# Polr2c, DNA-directed RNA polymerase II subunit RPB3, Rattus norvegicus [Q5EB90]

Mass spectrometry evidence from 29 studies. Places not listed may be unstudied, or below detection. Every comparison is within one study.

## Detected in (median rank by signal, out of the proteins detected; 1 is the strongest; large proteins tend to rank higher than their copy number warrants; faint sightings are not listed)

- atrial cardiomyocytes: rank 1300 of 4400 (1 study)
- oligodendrocyte precursor cells: rank 1200 of 3400 (1 study)
- bone marrow mesenchymal stromal cells: rank 2000 of 7300 (1 study)
- INS-1 cells: rank 1700 of 5000 (1 study)
- NR8383 cells: rank 2100 of 6000 (1 study)
- skeletal muscle: rank 1600 of 3400 (1 study)
- heart primordium: rank 2400 of 7200 (1 study)
- testis: rank 2300 of 5600 (1 study)
- ovary: rank 1600 of 2400 (1 study)
- thymus: rank 2100 of 3800 (1 study)
- kidney tubules: rank 2600 of 5900 (1 study)
- INS-1E cells: rank 3500 of 10000 (1 study)
- glomerulus: rank 2700 of 6200 (1 study)
- primitive heart tube: rank 3000 of 7100 (1 study)
- cultured neuronal cells: rank 3000 of 6300 (1 study)
- kidney: rank 3400 of 7300 (3 studies, 2600 to 3700)
- neurointermediate lobe of pituitary: rank 3400 of 7400 (2 studies, 3300 to 3500)
- cardiomyocytes: rank 2500 of 4000 (1 study)
- cortical neurons: rank 2700 of 4700 (1 study)
- R28 cells: rank 2600 of 4200 (1 study)
- PC12 cells: rank 2500 of 3700 (2 studies, 2300 to 2600)
- astrocytes: rank 2500 of 3700 (1 study)
- submandibular gland: rank 3000 of 4700 (1 study)
- left atrium: rank 3400 of 5600 (1 study)
- lung: rank 4200 of 7600 (2 studies, 2500 to 5900)
- heart: rank 3600 of 5500 (2 studies, 3200 to 4000)
- right atrium: rank 3700 of 5700 (1 study)
- left ventricle: rank 3700 of 5400 (1 study)
- hippocampus: rank 5000 of 7700 (2 studies, 4000 to 6000)

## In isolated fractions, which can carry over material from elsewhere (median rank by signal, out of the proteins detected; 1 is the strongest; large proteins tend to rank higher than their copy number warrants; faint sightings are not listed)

- forebrain, nucleus: rank 180 of 850 (1 study)
- INS-1E cells, nucleus: rank 2000 of 9300 (1 study)
- INS-1E cells, membranes: rank 2700 of 9300 (1 study)

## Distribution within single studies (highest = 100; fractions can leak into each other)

- fractions of INS-1E cells: nucleus 100, cytoplasm 55, membranes 51, whole 39

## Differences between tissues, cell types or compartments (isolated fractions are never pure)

- nucleus vs total lysate — Rattus norvegicus INS-1E cells — 2.4-fold higher (n=3)
- leg muscle vs kidney — Rattus norvegicus — 1.8-fold higher (n=4)